Title: Rhoa (Transforming protein RhoA), Mus musculus (entries 1 to 236 of 473)

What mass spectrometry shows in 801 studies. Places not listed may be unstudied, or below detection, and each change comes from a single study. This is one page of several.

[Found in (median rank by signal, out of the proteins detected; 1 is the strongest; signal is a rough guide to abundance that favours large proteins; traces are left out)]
- peritoneal macrophages — no. 79 of 6800 (1 study)
- liver-recruited macrophages — no. 67 of 4600 (1 study)
- hepatoma cells — no. 94 of 8600 (1 study)
- gonadal white adipocytes — no. 100 of 7600 (1 study)
- mast cells — no. 110 of 6600 (1 study)
- pancreatic cancer cells — no. 110 of 7100 (1 study)
- blood myeloid cells — no. 110 of 6000 (1 study)
- cultured microglia — no. 130 of 7000 (1 study)
- splenic red pulp macrophages — no. 130 of 6400 (1 study)
- peritoneal mast cells — no. 130 of 4700 (1 study)
- small cell lung cancer cells — no. 160 of 5700 (1 study)
- thoracic aorta — no. 190 of 7900 (1 study)
- cancer-associated fibroblasts — no. 160 of 5500 (1 study)
- IMG microglial cells — no. 190 of 7700 (2 studies, 170 to 210)
- γδT17 cells — no. 180 of 6100 (1 study)
- cerebral microvessels — no. 120 of 2300 (1 study)
- tenocytes — no. 200 of 6200 (1 study)
- renal proximal tubule cells — no. 120 of 2000 (1 study)
- lung neutrophils — no. 170 of 4200 (1 study)
- natural killer cells — no. 180 of 4600 (2 studies, 110 to 260)
- glomerulus — no. 180 of 4100 (4 studies, 68 to 350)
- intestine — no. 220 of 6000 (4 studies, 160 to 1200)
- Paneth cells (Mus musculus with Salmonella enterica) — no. 190 of 4600 (1 study)
- Paneth cells — no. 200 of 4600 (1 study)
- MIN6 cells — no. 270 of 8300 (1 study)
- spinal cord macrophages — no. 280 of 8400 (1 study)
- kidney tubules — no. 240 of 6100 (2 studies, 220 to 270)
- calvarial osteoblasts — no. 220 of 4800 (1 study)
- stomach — no. 280 of 7700 (3 studies, 170 to 1800)
- spinal cord stem cell cultures — no. 220 of 4900 (1 study)
- lineage-negative bone marrow cells — no. 200 of 4000 (1 study)
- E0771 cells — no. 260 of 6000 (1 study)
- cerebellum — no. 240 of 5500 (9 studies, middle half 220 to 600)
- CGR8 cells — no. 260 of 6000 (1 study)
- bone marrow-derived macrophages — no. 220 of 4300 (12 studies, middle half 200 to 360)
- peritoneal exudate cells — no. 230 of 4700 (1 study)
- cultured hippocampal neurons — no. 220 of 4400 (1 study)
- thymus — no. 300 of 7800 (3 studies, 140 to 340)
- prostate — no. 190 of 3100 (2 studies, 170 to 210)
- nucleus pulposus — no. 220 of 4300 (1 study)
- podocytes — no. 200 of 3500 (1 study)
- bone marrow-derived dendritic cells — no. 180 of 2900 (2 studies, 170 to 200)
- glomerular endothelial cells — no. 220 of 4000 (1 study)
- hypothalamus — no. 270 of 6000 (7 studies, 150 to 1200)
- macrophages — no. 260 of 5500 (2 studies, 250 to 270)
- primary neurons — no. 340 of 9200 (1 study)
- Pfa1 cells — no. 220 of 4100 (1 study)
- spleen — no. 280 of 6100 (13 studies, middle half 190 to 470)
- GT1-7 cells — no. 220 of 3700 (1 study)
- microglia — no. 280 of 6100 (8 studies, middle half 83 to 360)
- colon (Mus musculus with Citrobacter rodentium) — no. 240 of 4700 (1 study)
- cortical thymic epithelial cells — no. 200 of 2900 (1 study)
- lung — no. 260 of 5000 (22 studies, middle half 100 to 500)
- bone marrow-derived dendritic cells (Mus musculus with Murine coronavirus) — no. 190 of 2600 (1 study)
- mesangial cells — no. 230 of 3500 (1 study)
- intestinal epithelial cells — no. 340 of 7300 (1 study)
- bone marrow — no. 270 of 4400 (4 studies, 120 to 1600)
- glomeruli — no. 400 of 9700 (1 study)
- preosteoclasts — no. 300 of 5600 (1 study)
- bone marrow neutrophils — no. 200 of 2500 (2 studies, 120 to 290)
- Ba/F3 cells — no. 290 of 4900 (1 study)
- striatum — no. 310 of 5400 (8 studies, middle half 210 to 750)
- hippocampal graft (Homo sapiens with Mus musculus) — no. 370 of 7600 (1 study)
- pluripotent stem cells — no. 350 of 7000 (1 study)
- CD4+ T cells — no. 360 of 7100 (5 studies, 97 to 1200)
- naive CD4+ T cells — no. 240 of 3100 (3 studies, 230 to 360)
- activated B cells — no. 380 of 7800 (2 studies, 210 to 550)
- MPC3 cells — no. 220 of 2500 (1 study)
- naive CD8+ T cells — no. 300 of 4700 (2 studies, 140 to 470)
- anterior presomitic mesoderm — no. 400 of 7500 (1 study)
- hippocampal neurons — no. 410 of 8000 (1 study)
- PMJ2-R cells — no. 88 of 370 (1 study)
- pericytes — no. 330 of 5000 (1 study)
- posterior presomitic mesoderm — no. 400 of 7400 (1 study)
- pancreas — no. 390 of 7000 (3 studies, 200 to 1200)
- somites — no. 410 of 7500 (1 study)
- gastric epithelial cells — no. 320 of 4400 (1 study)
- ventral tegmental area — no. 270 of 3200 (1 study)
- induced regulatory T cells — no. 300 of 3800 (1 study)
- lens fiber cells — no. 230 of 2300 (1 study)
- monocytic MDSCs — no. 210 of 1900 (1 study)
- fetal liver HSPCs — no. 300 of 3800 (1 study)
- brain endothelial cells — no. 300 of 3700 (6 studies, 200 to 1100)
- CD8+ T cells — no. 400 of 6600 (13 studies, middle half 290 to 720)
- granulosa cells — no. 280 of 3200 (1 study)
- MutuDC cells — no. 400 of 6400 (1 study)
- bone marrow inflammatory monocytes — no. 410 of 6700 (1 study)
- embryonic fibroblasts — no. 350 of 4700 (25 studies, middle half 250 to 660)
- pancreatic epithelial cells — no. 380 of 5400 (1 study)
- 3T3-L1 adipocytes — no. 280 of 3000 (1 study)
- leukemia stem cells — no. 420 of 6100 (2 studies, 170 to 670)
- corpus callosum — no. 380 of 5100 (2 studies, 270 to 500)
- ovary — no. 450 of 6900 (2 studies, 380 to 520)
- hematopoietic progenitor cells — no. 440 of 6600 (1 study)
- brainstem — no. 380 of 5000 (2 studies, 340 to 430)
- superior mesenteric artery — no. 270 of 2400 (1 study)
- mini-oocytes — no. 430 of 6000 (1 study)
- frontal cortex — no. 360 of 4200 (3 studies, 150 to 680)
- cortico-hippocampal neurons — no. 340 of 3800 (1 study)
- cytotoxic T cells — no. 450 of 6600 (5 studies, 390 to 860)
- adipose tissue — no. 450 of 6500 (1 study)
- pancreatic islets — no. 370 of 4300 (6 studies, 93 to 630)
- head — no. 430 of 5800 (1 study)
- medial prefrontal cortex — no. 290 of 2400 (1 study)
- osteoclasts — no. 340 of 3400 (1 study)
- RAW264.7 cells — no. 410 of 4900 (5 studies, 200 to 1700)
- embryonic cerebral cortex — no. 460 of 6200 (2 studies, 320 to 600)
- pancreatic cancer organoids — no. 420 of 5100 (1 study)
- blood basophils — no. 360 of 3700 (1 study)
- oocytes and preimplantation embryos — no. 310 of 2600 (1 study)
- mIMCD-3 cells — no. 440 of 5100 (2 studies, 380 to 490)
- ear dermis — no. 270 of 2000 (1 study)
- sublingual gland — no. 390 of 3900 (1 study)
- full-grown oocytes — no. 350 of 3200 (2 studies, 290 to 410)
- T cells — no. 420 of 4500 (2 studies, 380 to 460)
- forebrain excitatory neurons — no. 430 of 4700 (1 study)
- skin — no. 320 of 2600 (4 studies, 200 to 420)
- iKras PDAC cells — no. 450 of 5100 (1 study)
- aorta — no. 330 of 2800 (6 studies, 230 to 500)
- cortical neurons — no. 460 of 5200 (8 studies, middle half 320 to 590)
- BMA3.1A7 cells — no. 470 of 5500 (1 study)
- Hepa 1-6 cells — no. 500 of 6100 (2 studies, 360 to 640)
- distal colon — no. 500 of 6000 (1 study)
- skin fibroblasts — no. 470 of 5400 (1 study)
- cardiac endothelial cells — no. 300 of 2100 (1 study)
- right atrium — no. 480 of 5500 (2 studies, 400 to 570)
- alveolar type 2 cells — no. 400 of 3700 (1 study)
- proximal colon — no. 510 of 5900 (1 study)
- astrocytes — no. 550 of 6800 (2 studies, 420 to 670)
- NIH-3T3 cells — no. 430 of 4300 (9 studies, middle half 310 to 720)
- ileum — no. 400 of 3600 (2 studies, 360 to 440)
- liver endothelial cells — no. 430 of 4100 (1 study)
- cortical neurons (Mus musculus with West Nile virus) — no. 470 of 4800 (1 study)
- circle of Willis — no. 430 of 4000 (1 study)
- mixed forebrain culture — no. 390 of 3300 (1 study)
- C2C12 cells — no. 530 of 6100 (2 studies, 140 to 930)
- left atrium — no. 500 of 5300 (2 studies, 390 to 620)
- lymph node T cells — no. 580 of 7000 (1 study)
- quadriceps muscle — no. 450 of 4200 (2 studies, 360 to 540)
- hippocampus — no. 460 of 4400 (37 studies, middle half 310 to 720)
- ventral mesencephalon — no. 270 of 1500 (1 study)
- Y1 cells — no. 410 of 3400 (1 study)
- gastruloids — no. 500 of 5000 (1 study)
- medial forebrain bundle — no. 270 of 1500 (1 study)
- back skin dermis — no. 310 of 1900 (1 study)
- liver sinusoidal endothelial cells — no. 580 of 6500 (1 study)
- cerebral cortex — no. 490 of 4500 (13 studies, middle half 440 to 680)
- prefrontal cortex — no. 550 of 5600 (4 studies, 430 to 1200)
- intestinal juice — no. 140 of 360 (1 study)
- cecum — no. 480 of 4200 (1 study)
- caudate putamen — no. 280 of 1500 (1 study)
- lung fibroblasts — no. 620 of 7100 (1 study)
- spleen T cells — no. 430 of 3300 (1 study)
- motor cortex — no. 340 of 2100 (1 study)
- visceral adipose tissue — no. 600 of 6300 (2 studies, 320 to 880)
- submandibular gland — no. 470 of 3900 (1 study)
- subcutaneous adipose tissue — no. 600 of 6200 (2 studies, 350 to 850)
- bronchoalveolar lavage fluid — no. 330 of 1900 (2 studies, 320 to 340)
- C2C12 myotubes — no. 470 of 3700 (4 studies, 300 to 1200)
- cortex — no. 410 of 2900 (4 studies, 66 to 540)
- nucleus accumbens — no. 320 of 1700 (4 studies, 250 to 380)
- thalamus — no. 570 of 5200 (2 studies, 280 to 860)
- neural stem cells — no. 500 of 4000 (3 studies, 380 to 840)
- sperm — no. 520 of 4200 (3 studies, 430 to 640)
- kidney — no. 570 of 4800 (28 studies, middle half 400 to 810)
- T-cell blasts — no. 530 of 4100 (1 study)
- Hoxb8-FL cells — no. 420 of 2600 (1 study)
- brain — no. 620 of 5600 (37 studies, middle half 360 to 1000)
- intestinal organoids — no. 560 of 4600 (3 studies, 530 to 3100)
- pulmonary artery smooth muscle cells — no. 390 of 2200 (1 study)
- spinal cord — no. 480 of 3400 (4 studies, 280 to 800)
- right ventricle — no. 580 of 4800 (4 studies, 500 to 900)
- immortalized macrophages — no. 490 of 3400 (2 studies, 310 to 670)
- retina — no. 560 of 4400 (13 studies, middle half 450 to 620)
- C2C12 myoblasts — no. 350 of 1700 (1 study)
- fibroblasts — no. 680 of 6400 (2 studies, 670 to 690)
- neocortex — no. 620 of 5100 (1 study)
- brown adipose tissue — no. 580 of 4500 (10 studies, middle half 520 to 690)
- MII oocytes — no. 530 of 3800 (4 studies, 350 to 680)
- inhibitory forebrain neurons — no. 530 of 3800 (1 study)
- dentate gyrus — no. 540 of 3800 (2 studies, 210 to 870)
- embryonic stem cells — no. 620 of 5000 (24 studies, middle half 490 to 840)
- left ventricle — no. 600 of 4700 (6 studies, 440 to 1100)
- flexor digitorum brevis muscle — no. 360 of 1700 (1 study)
- epididymal white adipose tissue — no. 610 of 4800 (5 studies, 270 to 1200)
- J774A.1 cells — no. 680 of 5900 (1 study)
- immortalized bone marrow-derived macrophages — no. 590 of 4400 (5 studies, 270 to 1500)
- spinal cord neural stem cells — no. 660 of 5400 (1 study)
- cortical GFP-negative cells — no. 570 of 3900 (2 studies, 350 to 790)
- Neuro-2a cells — no. 540 of 3500 (3 studies, 470 to 1100)
- reprogrammed hepatocytes — no. 560 of 3800 (1 study)
- alveolar macrophages — no. 580 of 4000 (1 study)
- cardiomyocytes — no. 690 of 5500 (3 studies, 640 to 2600)
- cortical projection neurons — no. 350 of 1400 (1 study)
- forearm bone — no. 750 of 6400 (1 study)
- tibialis anterior muscle — no. 420 of 2000 (3 studies, 290 to 780)
- tendon — no. 450 of 2300 (3 studies, 120 to 1300)
- embryo — no. 700 of 5400 (2 studies, 390 to 1000)
- saliva — no. 500 of 2700 (1 study)
- oocytes — no. 440 of 2000 (7 studies, 130 to 510)
- 4-cell embryo — no. 580 of 3600 (2 studies, 520 to 640)
- LLC cells — no. 710 of 5500 (1 study)
- lung tumor-derived cells — no. 410 of 1800 (1 study)
- soleus muscle — no. 570 of 3500 (6 studies, 370 to 1300)
- RIL-175 cells — no. 420 of 1900 (1 study)
- rectus femoris muscle — no. 510 of 2700 (1 study)
- Pfa1 embryonic fibroblasts — no. 430 of 1900 (1 study)
- lacrimal gland — no. 380 of 1500 (1 study)
- B16 cells — no. 750 of 5600 (1 study)
- late 2-cell embryo — no. 730 of 5200 (2 studies, 510 to 950)
- colon — no. 600 of 3400 (11 studies, middle half 360 to 700)
- bEnd.3 cells — no. 750 of 5300 (2 studies, 300 to 1200)
- femur — no. 630 of 3700 (2 studies, 380 to 870)
- B cells — no. 830 of 6500 (3 studies, 120 to 950)
- testis — no. 740 of 5200 (9 studies, middle half 580 to 850)
- myeloid-derived suppressor cells — no. 190 of 340 (1 study)
- morula — no. 680 of 4300 (2 studies, 500 to 870)
- blastocyst — no. 700 of 4400 (3 studies, 440 to 1200)
- late 1-cell embryo — no. 760 of 5200 (2 studies, 600 to 910)
- MC3T3 cells — no. 230 of 480 (1 study)
- pelvis — no. 840 of 6100 (1 study)
- 1-cell embryo — no. 540 of 2500 (1 study)
- round spermatids — no. 780 of 5200 (1 study)
- ileum (Mus musculus with Schistosoma mansoni) — no. 360 of 1100 (1 study)
- N9 microglia — no. 880 of 6300 (1 study)
- olfactory bulb — no. 670 of 3600 (3 studies, 120 to 1100)
- 2-cell embryo — no. 530 of 2200 (1 study)
- gastrocnemius muscle — no. 600 of 2700 (5 studies, 290 to 1100)
- Th2 cells — no. 980 of 7200 (2 studies, 200 to 1800)
- kidney medullary cells — no. 750 of 4200 (1 study)
- retinal progenitor cells — no. 800 of 4700 (1 study)
- diaphragm — no. 920 of 6100 (1 study)
- cortical astrocytes — no. 950 of 6500 (1 study)
- lung adenocarcinoma cells — no. 880 of 5500 (1 study)
- RAW264.7 cells (Mus musculus with Streptococcus suis) — no. 640 of 2800 (1 study)
- back skin — no. 730 of 3600 (1 study)